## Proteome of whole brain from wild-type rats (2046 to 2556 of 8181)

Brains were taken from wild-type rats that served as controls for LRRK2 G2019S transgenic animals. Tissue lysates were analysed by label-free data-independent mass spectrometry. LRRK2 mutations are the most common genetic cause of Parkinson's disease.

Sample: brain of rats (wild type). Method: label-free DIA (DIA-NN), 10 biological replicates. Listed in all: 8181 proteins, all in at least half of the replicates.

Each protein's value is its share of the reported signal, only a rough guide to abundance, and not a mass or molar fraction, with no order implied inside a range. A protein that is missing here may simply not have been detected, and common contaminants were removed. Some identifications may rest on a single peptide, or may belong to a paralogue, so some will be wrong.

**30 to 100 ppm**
gene	protein
Abcb1a	P-type phospholipid transporter
Abce1	ATP binding cassette subfamily E member 1
Abhd10	Palmitoyl-protein thioesterase ABHD10, mitochondrial
Abhd14b	Putative protein-lysine deacylase ABHD14B
Abhd3	Phospholipase ABHD3
Ablim1	Actin-binding LIM protein 1
Acaa2	3-ketoacyl-CoA thiolase, mitochondrial
Acad8	Acyl-CoA dehydrogenase family, member 8
Acbd6	Acyl-CoA-binding domain-containing protein 6
Ache	Acetylcholinesterase
Acot2	Acyl-coenzyme A thioesterase 2, mitochondrial
Acsl1	Long-chain-fatty-acid--CoA ligase 1
Acsl4	Long-chain-fatty-acid--CoA ligase 4
Actr10	Actin-related protein 10
Acy3	N-acyl-aromatic-L-amino acid amidohydrolase (carboxylate-forming)
Adgrl2	Adhesion G protein-coupled receptor L2
Adhfe1	Hydroxyacid-oxoacid transhydrogenase, mitochondrial
Adi1	Acireductone dioxygenase
Adsl	Adenylosuccinate lyase
Adss	
Ago2	Protein argonaute-2
Agpat1	1-acyl-sn-glycerol-3-phosphate acyltransferase
Agpat5	
Ahcyl2	Adenosylhomocysteinase-like 2
Aifm3	Apoptosis-inducing factor 3
Aimp1	Aminoacyl tRNA synthetase complex-interacting multifunctional protein 1
Ak2	Adenylate kinase 2, mitochondrial
Akap10	A-kinase anchoring protein 10
Akr1b7	Aldo-keto reductase family 1 member B7
Aldh1a7	Aldehyde dehydrogenase, cytosolic 1
Ank1	Ankyrin 1
Ankfy1	Rabankyrin-5
Ankmy2	Ankyrin repeat and MYND domain-containing protein 2
Ankrd13d	Ankyrin repeat domain 13D
Ankrd63	
Anxa4	
Ap3s2	Adaptor related protein complex 3 subunit sigma 2
Apex1	DNA repair nuclease/redox regulator APEX1
Api5	Apoptosis inhibitor 5
Apoa4	Apolipoprotein A-IV
Arcn1	Coatomer subunit delta
Arf4	ADP-ribosylation factor 4
Arfgef3	ARFGEF family member 3
Arhgap1	Rho GTPase activating protein 1
Arhgap26	Rho GTPase-activating protein 26
Arhgap32	Rho GTPase activating protein 32
Arhgap44	Rho GTPase-activating protein 44
Arhgef7	Rho guanine nucleotide exchange factor 7
Asic4	Acid-sensing ion channel 4
Atg2a	Autophagy related 2A
Atg3	Ubiquitin-like-conjugating enzyme ATG3
Atg7	Ubiquitin-like modifier-activating enzyme ATG7
Atl2	Atlastin GTPase 2
Atl3	Atlastin GTPase 3
Atp12a	Potassium-transporting ATPase alpha chain 2
Atp1a4	Sodium/potassium-transporting ATPase subunit alpha-4
Atxn10	Ataxin-10
Atxn2	Ataxin 2
Bbs1	
Bcl2l13	Bcl2-like 13
Bclaf1	BCL2-associated transcription factor 1, isoform CRA_a
Bdh1	D-beta-hydroxybutyrate dehydrogenase, mitochondrial
Birc6	Dual E2 ubiquitin-conjugating enzyme/E3 ubiquitin-protein ligase BIRC6
Blvra	Biliverdin reductase A
Bmpr2	receptor protein serine/threonine kinase
Bnip3l	
Bola3	BolA-like protein 3
Bphl	Biphenyl hydrolase-like (Serine hydrolase)
Braf	non-specific serine/threonine protein kinase
Brd10	Bromodomain containing 10
Brsk1	Serine/threonine-protein kinase BRSK1
Btbd8	BTB/POZ domain-containing protein 8
C19h1orf198	Similar to human chromosome 1 open reading frame 198
C1h11orf58	Small acidic protein
Ca4	Carbonic anhydrase 4
Cacna1a	Voltage-dependent P/Q-type calcium channel subunit alpha
Cacna1e	
Cacna2d2	Calcium voltage-gated channel auxiliary subunit alpha2delta 2
Cacna2d3	Voltage-dependent calcium channel subunit alpha-2/delta-3
Cacnb4	Voltage-dependent L-type calcium channel subunit beta-4
Cacng3	Voltage-dependent calcium channel gamma-3 subunit
Cald1	Non-muscle caldesmon
Camk1d	calcium/calmodulin-dependent protein kinase
Camkk1	calcium/calmodulin-dependent protein kinase
Camlg	Guided entry of tail-anchored proteins factor CAMLG
Capn5	Calpain-5
Capn7	Calpain-7
Ccdc47	PAT complex subunit CCDC47
Ccdc66	Coiled-coil domain containing 66
Cdc42bpb	Serine/threonine-protein kinase MRCK beta
Cdc42ep1	Cdc42 effector protein 1
Cdk18	Cyclin-dependent kinase 18
Cep170b	Centrosomal protein 170B
Chid1	Chitinase domain-containing protein 1
Chmp1a	Charged multivesicular body protein 1A
Cisd3	CDGSH iron sulfur domain 3
Cit	Citron rho-interacting kinase
Clasp2	CLIP-associating protein 2
Clstn3	Calsyntenin-3
Cmpk2	UMP-CMP kinase 2, mitochondrial
Cnksr2	Connector enhancer of kinase suppressor of ras 2
Cnot1	CCR4-NOT transcription complex, subunit 1
Cnpy2	Canopy FGF signaling regulator 2
Cntfr	Ciliary neurotrophic factor receptor subunit alpha
Col4a2	Collagen type IV alpha 2 chain
Col5a2	Collagen type V alpha 2 chain
Copa	Coatomer subunit alpha
Copg1	Coatomer subunit gamma-1
Cops7a	
Cp	Ceruloplasmin
Cpne5	Copine-5
Cpne7	Copine-7
Crtac1	Cartilage acidic protein 1
Ctnnd1	Catenin delta 1
Ctnnd2	Catenin delta 2
Cttnbp2	Cortactin-binding protein 2
Cul1	Cullin-1
Custos	Protein CUSTOS
Cygb	Cytoglobin
Dao	D-amino-acid oxidase
Dazap1	DAZ-associated protein 1
Dcps	m7GpppX diphosphatase
Dctn5	Dynactin subunit 5
Dctn6	
Ddx6	Probable ATP-dependent RNA helicase DDX6
Dhtkd1	2-oxoadipate dehydrogenase complex component E1
Dip2b	Disco-interacting protein 2 homolog B
Dip2c	Disco-interacting protein 2 homolog C
Dlgap3	DLG associated protein 3
Dmd	Dystrophin
Dnaja3	DnaJ homolog subfamily A member 3, mitochondrial
Dnaja4	DnaJ (Hsp40) homolog, subfamily A, member 4
Dnajb4	DnaJ heat shock protein family (Hsp40) member B4
Dnm2	Dynamin-2
Dock7	Dedicator of cytokinesis 7
Dpp7	Dipeptidyl peptidase 2
Dtna	Dystrobrevin
Ech1	Delta(3,5)-Delta(2,4)-dienoyl-CoA isomerase, mitochondrial
Echdc1	Ethylmalonyl-CoA decarboxylase
Ehd2	EH domain-containing protein 2
Eif2s3	Eukaryotic translation initiation factor 2 subunit 3, X-linked
Eif3c	Eukaryotic translation initiation factor 3 subunit C
Eif4a3	Eukaryotic initiation factor 4A-III
Eif4ebp2	
Eif5a2	Eukaryotic translation initiation factor 5A
Elavl3	ELAV-like protein
Emc1	ER membrane protein complex subunit 1
Emc8	ER membrane protein complex subunit 8
Enah	Protein enabled homolog
Enpp5	Ectonucleotide pyrophosphatase/phosphodiesterase family member 5
Entpd2	Ectonucleoside triphosphate diphosphohydrolase 2
Epb41	Protein 4.1
Ephx2	Bifunctional epoxide hydrolase 2
Eps8	Epidermal growth factor receptor kinase substrate 8
Erbin	Erbb2 interacting protein
Ergic1	Endoplasmic reticulum-Golgi intermediate compartment protein
Erh	Enhancer of rudimentary homolog
Eri3	ERI1 exoribonuclease family member 3
Erlin2	Erlin-2
Ewsr1	RNA-binding protein EWS
Exog	Nuclease EXOG, mitochondrial
F13b	
F1M8P6	
F8a1	40-kDa huntingtin-associated protein
Fam120b	Constitutive coactivator of peroxisome proliferator-activated receptor gamma
Fam120c	Family with sequence similarity 120 member C
Fam169a	Family with sequence similarity 169, member A
Fbl	rRNA 2'-O-methyltransferase fibrillarin
Fbxl16	F-box/LRR-repeat protein 16
Fbxo7	F-box only protein 7
Fdx2	Ferredoxin-2, mitochondrial
Fech	Ferrochelatase
Fen1	Flap endonuclease 1
Flnb	Filamin B
Flnc	Filamin-C
Fmr1	Fragile X messenger ribonucleoprotein 1
Fnbp1	Formin-binding protein 1
Frrs1l	DOMON domain-containing protein FRRS1L
Fsd1l	Fibronectin type III and SPRY domain containing 1-like
Fubp3	Far upstream element binding protein 3
Fundc2	FUN14 domain-containing protein 2
Fxr1	RNA-binding protein FXR1
Fxr2	Fxr2 protein
Fyn	Tyrosine-protein kinase Fyn
G3bp1	Ras GTPase-activating protein-binding protein 1
Gaa	Lysosomal alpha-glucosidase
Gabbr2	Gamma-aminobutyric acid type B receptor subunit 2
Gabrb1	Gamma-aminobutyric acid receptor subunit beta-1
Gabrb3	Gamma-aminobutyric acid receptor subunit beta-3
Gabrg2	Gamma-aminobutyric acid receptor subunit gamma-2
Galk1	Galactokinase
Galm	Galactose mutarotase
Gas7	Growth arrest-specific protein 7
Gatd1	Glutamine amidotransferase-like class 1 domain-containing protein 1
Gbe1	1,4-alpha-glucan branching enzyme
Gca	Grancalcin
Gde1	Glycerophosphodiester phosphodiesterase 1
Gfm1	Elongation factor G, mitochondrial
Gla	Alpha-galactosidase
Gldc	
Gng4	
Gnpda1	
Golga7	Golgin subfamily A member 7
Gpc1	Glypican-1
Gpx1	Glutathione peroxidase 1
Gria1	Glutamate receptor 1
Gria3	Glutamate receptor 3
Gripap1	GRIP1-associated protein 1
Grm1	Metabotropic glutamate receptor 1
Grpel1	GrpE protein homolog 1, mitochondrial
Gss	Glutathione synthetase
Gsta6	Glutathione S-transferase A6
Gstk1	Glutathione S-transferase kappa 1
Gstm2	Glutathione S-transferase Mu 2
Gstt2	Glutathione S-transferase theta-2
Hacd3	Very-long-chain (3R)-3-hydroxyacyl-CoA dehydratase
Hcfc1	Host cell factor 1
Hcn2	Potassium/sodium hyperpolarization-activated cyclic nucleotide-gated channel 2
Hdac4	Histone deacetylase 4
Hdhd3	
Hip1r	Huntingtin interacting protein 1 related
Hsdl2	Hydroxysteroid dehydrogenase-like protein 2
Hspa1a/Hspa1b	Heat shock 70 kDa protein 1A
Hspg2	Heparan sulfate proteoglycan 2
Htra2	Serine protease HTRA2, mitochondrial
Ift22	Intraflagellar transport protein 22 homolog
Igsf9b	Protein turtle homolog B
Inpp1	
Inpp4a	Inositol polyphosphate-4-phosphatase type I A
Inpp5a	Inositol polyphosphate-5-phosphatase A
Ipo7	Importin 7
Isoc2b	Isochorismatase domain containing 2b
Ist1	IST1 homolog
Kcna6	Potassium voltage-gated channel subfamily A member 6
Kcnc1	Voltage-gated potassium channel KCNC1
Kcnq2	Potassium voltage-gated channel subfamily KQT member 2
Klhl22	Kelch-like protein 22
Kremen1	Kremen protein 1
Lamp5	Lysosome-associated membrane glycoprotein 5
Lamtor3	Ragulator complex protein LAMTOR3
Lcmt1	[phosphatase 2A protein]-leucine-carboxy methyltransferase
Lcp1	Lymphocyte cytosolic protein 1
Lman1	Protein ERGIC-53
Lnpk	Endoplasmic reticulum junction formation protein lunapark
Lrrc57	Leucine-rich repeat-containing protein 57
Lrrc7	Leucine-rich repeat-containing protein 7
Lsm8	
Lss	Lanosterol synthase
Lyplal1	palmitoyl-protein hydrolase
M6pr	Cation-dependent mannose-6-phosphate receptor
Magoh	Protein mago nashi homolog
Mansc4	MANSC domain containing 4
Map2k2	Dual specificity mitogen-activated protein kinase kinase 2
Map7d1	MAP7 domain containing 1
Mapk8ip3	C-Jun-amino-terminal kinase-interacting protein 3
Mars1	Methionine--tRNA ligase, cytoplasmic
Mccc1	Methylcrotonoyl-CoA carboxylase subunit alpha, mitochondrial
Mien1	Migration and invasion enhancer 1
Mix23	Protein MIX23
Mlec	Malectin
Mlf2	Myeloid leukemia factor 2
Mmaa	Metabolism of cobalamin associated A
Mms19	MMS19 nucleotide excision repair protein
Mob1a	MOB kinase activator 1A
Mpz	Myelin protein P0
Mras	Ras-related protein M-Ras
Mri1	Methylthioribose-1-phosphate isomerase
Mrps27	Small ribosomal subunit protein mS27
Mrps34	SplA/ryanodine receptor domain and SOCS box containing 3
Msrb2	Methionine-R-sulfoxide reductase B2, mitochondrial
Mt-atp8	ATP synthase F(0) complex subunit 8
Mt-nd1	NADH-ubiquinone oxidoreductase chain 1
Mtfr1l	Mitochondrial fission regulator 1-like
Mtmr1	phosphatidylinositol-3,5-bisphosphate 3-phosphatase
Mtmr2	Phosphatidylinositol-3,5-bisphosphate 3-phosphatase MTMR2
Mtres1	Mitochondrial transcription rescue factor 1
Mtx3	
Myh14	Myosin heavy chain 14
Myo1b	Unconventional myosin-Ib
Naa15	N(alpha)-acetyltransferase 15, NatA auxiliary subunit
Nacc1	Nucleus accumbens-associated protein 1
Nae1	
Nap1l5	Nucleosome assembly protein 1-like 5
Nav1	Neuron navigator 1
Naxd	ATP-dependent (S)-NAD(P)H-hydrate dehydratase
Ndufaf2	NADH:ubiquinone oxidoreductase complex assembly factor 2
Ndufb9	NADH dehydrogenase [ubiquinone] 1 beta subcomplex subunit 9
Nebl	Nebulette
Nedd4	E3 ubiquitin-protein ligase NEDD4
Nedd4l	HECT-type E3 ubiquitin transferase
Nell2	Protein kinase C-binding protein NELL2
Nenf	Neudesin
Ninj2	Ninjurin-2
Nipsnap3b	Nipsnap homolog 3A (C. elegans)
Nisch	Nischarin
Nme3	Nucleoside diphosphate kinase
Nmt1	Glycylpeptide N-tetradecanoyltransferase 1
Nmt2	Glycylpeptide N-tetradecanoyltransferase
Nol3	Nucleolar protein 3
Nova2	NOVA alternative splicing regulator 2
Nploc4	Nuclear protein localization protein 4 homolog
Nras	GTPase NRas
Nt5c2	Cytosolic purine 5'-nucleotidase
Nt5c3b	7-methylguanosine phosphate-specific 5'-nucleotidase
Nudt10	
Nudt21	Cleavage and polyadenylation specificity factor subunit 5
Nudt9	ADP-ribose pyrophosphatase, mitochondrial
Oga	Protein O-GlcNAcase
Oscp1	Protein OSCP1
Ostf1	Osteoclast-stimulating factor 1
Oxsr1	Serine/threonine-protein kinase OSR1
P2rx7	P2X purinoceptor 7
P33monox	Putative monooxygenase p33MONOX
Pabpc4	Polyadenylate-binding protein
Pacs2	Phosphofurin acidic cluster sorting protein 2
Pacsin3	Protein kinase C and casein kinase substrate in neurons 3
Padi2	Protein-arginine deiminase type-2
Pcyt1a	Choline-phosphate cytidylyltransferase A
Pcyt2	Ethanolamine-phosphate cytidylyltransferase
Pdk3	
Pdp1	[Pyruvate dehydrogenase [acetyl-transferring]]-phosphatase 1, mitochondrial
Pds5b	Sister chromatid cohesion protein PDS5 homolog B
Pdzrn3	E3 ubiquitin-protein ligase PDZRN3
Peak1	Inactive tyrosine-protein kinase PEAK1
Pgp	Glycerol-3-phosphate phosphatase
Pgrmc2	Membrane-associated progesterone receptor component 2
Phf5a	PHD finger-like domain-containing protein 5A
Pi4ka	Phosphatidylinositol 4-kinase alpha
Pin4	Peptidyl-prolyl cis-trans isomerase
Pitpnb	Phosphatidylinositol transfer protein beta isoform
Pitpnm1	Membrane-associated phosphatidylinositol transfer protein 1
Pitpnm2	Phosphatidylinositol transfer protein, membrane-associated 2
Pkp4	Plakophilin 4
Plcb4	1-phosphatidylinositol 4,5-bisphosphate phosphodiesterase beta-4
Plcl2	Phosphoinositide phospholipase C
Plcxd3	Phosphatidylinositol-specific phospholipase C, X domain containing 3
Plekhd1	Pleckstrin homology domain-containing family D member 1
Plppr4	Phospholipid phosphatase-related protein type 4
Plrg1	Pleiotropic regulator 1
Plxna1	
Pmpca	Mitochondrial-processing peptidase subunit alpha
Pnpt1	Polyribonucleotide nucleotidyltransferase 1, mitochondrial
Ppfia2	PTPRF interacting protein alpha 2
Ppih	Peptidyl-prolyl cis-trans isomerase
Ppp1r12a	Protein phosphatase 1 regulatory subunit 12A
Ppp2r5b	Serine/threonine-protein phosphatase 2A 56 kDa regulatory subunit beta isoform
Prkag2	Protein kinase AMP-activated non-catalytic subunit gamma 2
Prorp	Mitochondrial ribonuclease P catalytic subunit
Prune1	Exopolyphosphatase PRUNE1
Prune2	Protein prune homolog 2
Prxl2b	Prostamide/prostaglandin F synthase
Psd	PH and SEC7 domain-containing protein 1
Psmb4	Proteasome subunit beta type-4
Psmd12	26S proteasome non-ATPase regulatory subunit 12
Psmd4	
Psmd5	26S proteasome non-ATPase regulatory subunit 5
Psme1	Proteasome activator complex subunit 1
Ptbp1	Polypyrimidine tract-binding protein 1
Ptgds	Prostaglandin-H2 D-isomerase
Ptk2	Focal adhesion kinase 1
Ptpmt1	Phosphatidylglycerophosphatase and protein-tyrosine phosphatase 1
Ptpra	Receptor-type tyrosine-protein phosphatase alpha
Ptprn2	Receptor-type tyrosine-protein phosphatase N2
Pycr3	Pyrroline-5-carboxylate reductase 3
Q6MG12	Uncharacterized protein C6orf136 homolog
Qars1	Glutamine--tRNA ligase
Rab12	Ras-related protein Rab-12
Rab27b	Ras-related protein Rab-27B
Rab3b	Ras-related protein Rab-3B
Rab4a	Ras-related protein Rab-4A
Rab6b	Ras-related protein Rab-6B
Rabgap1	RAB GTPase activating protein 1
Rabggta	Geranylgeranyl transferase type-2 subunit alpha
Rap1b	Ras-related protein Rap-1b
Rap1gap2	RAP1 GTPase activating protein 2
Rasa3	Ras GTPase-activating protein 3
Rasal2	RAS protein activator like 2
Rasgrf2	Ras-specific guanine nucleotide-releasing factor 2
Rb1cc1	RB1-inducible coiled-coil protein 1
Rbm26	RNA-binding protein 26
Rbm3	RNA-binding protein 3
Rbmxl1/Rbmxrtl	RNA binding motif protein, X-linked-like-1
Rbx1	E3 ubiquitin-protein ligase RBX1
Rcc2	Protein RCC2
Rer1	Protein RER1
Rexo2	Oligoribonuclease, mitochondrial
Rfk	
Rgs17	Regulator of G-protein signaling 17
Rheb	GTP-binding protein Rheb
Rhot2	Mitochondrial Rho GTPase 2
Rlbp1	Retinaldehyde-binding protein 1
Rmdn3	Regulator of microtubule dynamics protein 3
Rnf126	
Rps24	Small ribosomal subunit protein eS24
Rps27l	Small ribosomal subunit protein eS27-like
Rps6ka1	Ribosomal protein S6 kinase
Rragc	Ras-related GTP-binding protein
Rras	Ras-related protein R-Ras
Ruvbl1	RuvB-like 1
S1pr1	Sphingosine 1-phosphate receptor 1
Sae1	SUMO-activating enzyme subunit 1
Safb	Scaffold attachment factor B1
Sat2	
Scai	Protein SCAI
Scamp3	Secretory carrier-associated membrane protein
Scn1a	Sodium channel protein type 1 subunit alpha
Scn4b	Sodium channel regulatory subunit beta-4
Sco1	
Sdhd	Succinate dehydrogenase [ubiquinone] cytochrome b small subunit, mitochondrial
Sdr39u1	Short chain dehydrogenase/reductase family 39U, member 1
Sec23ip	SEC23-interacting protein
Sf3b3	Splicing factor 3B subunit 3
Shank2	SH3 and multiple ankyrin repeat domains protein 2
Shb	SH2 domain containing adaptor protein B
Shisa6	Shisa family member 6
Shroom2	Protein Shroom2
Skic8	Superkiller complex protein 8
Slc14a1	Urea transporter 1
Slc25a25	Mitochondrial adenyl nucleotide antiporter SLC25A25
Slc25a31	ADP/ATP translocase
Slc25a51	Mitochondrial nicotinamide adenine dinucleotide transporter SLC25A51
Slc27a4	Arachidonate--CoA ligase
Slc39a12	Zinc transporter ZIP12
Slc4a2	Anion exchange protein 2
Slc6a5	Sodium- and chloride-dependent glycine transporter 2
Slc7a11	
Slc7a5	Large neutral amino acids transporter small subunit 1
Slk	STE20-like serine/threonine-protein kinase
Smap2	Smap2 protein
Smarcc2	SWI/SNF related, matrix associated, actin dependent regulator of chromatin, subfamily c, member 2
Smc1a	Structural maintenance of chromosomes protein 1A
Snrnp70	
Snrpc	U1 small nuclear ribonucleoprotein C
Snrpd1	
Snta1	Alpha-1-syntrophin
Sntb2	Beta-2-syntrophin
Sorbs1	Sorbin and SH3 domain containing 1
Sort1	Sortilin
Sparc	SPARC
Srgap2	SLIT-ROBO Rho GTPase-activating protein 2
Srgap3	SLIT-ROBO Rho GTPase-activating protein 3
Srp72	Signal recognition particle subunit SRP72
Srr	Serine racemase
Srrm2	Serine/arginine repetitive matrix 2
Srsf5	Serine/arginine-rich splicing factor 5
Stam	Signal transducing adaptor molecule
Stam2	Signal transducing adapter molecule 2
Stim1	Stromal interaction molecule 1
Stk24	Serine/threonine-protein kinase 24
Stt3b	Dolichyl-diphosphooligosaccharide--protein glycosyltransferase subunit STT3B
Stx4	Syntaxin-4
Stx8	Syntaxin-8
Stxbp5l	Syntaxin binding protein 5L
Suox	Sulfite oxidase, mitochondrial
Synpr	Synaptoporin
Syt12	Synaptotagmin-12
Syt7	Synaptotagmin-7
Tbc1d10b	TBC1 domain family, member 10b
Tbca	Tubulin-specific chaperone A
Tcerg1	Transcription elongation regulator 1
Tcof1	Treacle ribosome biogenesis factor 1
Tet1	Methylcytosine dioxygenase TET
Tfam	Transcription factor A, mitochondrial
Them6	Protein THEM6
Thrap3	Thyroid hormone receptor-associated protein 3
Timm8b	Mitochondrial import inner membrane translocase subunit Tim8 B
Tln1	Talin 1
Tma7	Translation machinery associated 7 homolog
Tmem11	Transmembrane protein 11, mitochondrial
Tmem14c	Transmembrane protein 14C
Tmem38a	Trimeric intracellular cation channel type A
Tmod1	
Tmx2	Thioredoxin-related transmembrane protein 2
Tnik	
Tomm40	Translocase of outer mitochondrial membrane 40
Tp53i11	Tumor protein p53-inducible protein 11
Tpm2	Tropomyosin beta chain
Trio	Triple functional domain protein
Ttyh3	Protein tweety homolog
Txn2	Thioredoxin, mitochondrial
U2af2	Splicing factor U2AF subunit
Ube2o	Ubiquitin-conjugating enzyme E2O
Ube2z	Ubiquitin-conjugating enzyme E2 Z
Ube3a	Ubiquitin-protein ligase E3A
Uchl5	Ubiquitin carboxyl-terminal hydrolase
Ufc1	Ubiquitin-fold modifier-conjugating enzyme 1
Ufd1	Ubiquitin recognition factor in ER-associated degradation protein 1
Ugt8	2-hydroxyacylsphingosine 1-beta-galactosyltransferase
Umps	
Unc13a	Protein unc-13 homolog A
Uqcc2	Ubiquinol-cytochrome-c reductase complex assembly factor 2
Urm1	Ubiquitin-related modifier 1
Urod	Uroporphyrinogen decarboxylase
Usp47	Ubiquitin carboxyl-terminal hydrolase 47
Usp7	Ubiquitin carboxyl-terminal hydrolase 7
Vbp1	
Vcpip1	Deubiquitinating protein VCPIP1
Vma21	Vacuolar ATPase assembly factor VMA21
Vps33a	Vacuolar protein sorting-associated protein 33A
Vps50	Syndetin
Vti1b	Vesicle transport through interaction with t-SNAREs homolog 1B
Wdfy1	WD repeat and FYVE domain-containing protein 1
Wdr44	WD repeat-containing protein 44
Wdr48	WD repeat-containing protein 48
Wdr54	WD repeat domain 54
Wipf2	WAS/WASL interacting protein family, member 2
Wipf3	WAS/WASL-interacting protein family member 3
Wsb2	WD repeat and SOCS box-containing protein 2
Ythdf2	YTH domain-containing family protein
Zc3h18	Zinc finger CCCH domain-containing protein 18
Zfp207	RCG33491, isoform CRA_b